== LOC100777674, RuBisCO large subunit-binding protein subunit beta, chloroplastic, Glycine max ==

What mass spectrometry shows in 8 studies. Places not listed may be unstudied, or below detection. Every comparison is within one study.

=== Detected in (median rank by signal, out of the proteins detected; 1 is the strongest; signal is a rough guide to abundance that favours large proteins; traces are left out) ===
* radicle	#54 of 3100 (1 study)
* leaf	#59 of 1900 (3 studies, 21 to 140)
* leaf (Glycine max with Tetranychus urticae)	#76 of 840 (1 study)
* alternative protein food	#220 of 4300 (1 study)
* seed	#300 of 3500 (1 study)
* miso (microbial community with Glycine max)	#320 of 1200 (1 study)
* tofu	#360 of 1300 (1 study)
* tempeh (microbial community with Glycine max)	#610 of 1100 (1 study)
* root	#1900 of 5500 (1 study)